**Zymomonas mobilis ZMO1876 DUF2497 domain-containing protein**

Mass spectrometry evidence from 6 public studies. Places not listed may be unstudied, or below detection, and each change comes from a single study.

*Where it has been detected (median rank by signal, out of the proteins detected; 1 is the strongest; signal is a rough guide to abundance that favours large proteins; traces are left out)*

cultured cells — rank 750 of 1500 (6 studies, 570 to 1100)

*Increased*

cellobiose-adapted growth vs glucose growth — cell pellets of Zymomonas mobilis ZM4 expressing Caulobacter crescentus glycosyl hydrolase GH3 — 1.6x (n=3)
cellobiose-adapted growth vs glucose growth — extracellular fraction (culture supernatant) of Zymomonas mobilis ZM4 expressing Caulobacter crescentus glycosyl hydrolase GH3 — 2x (n=3)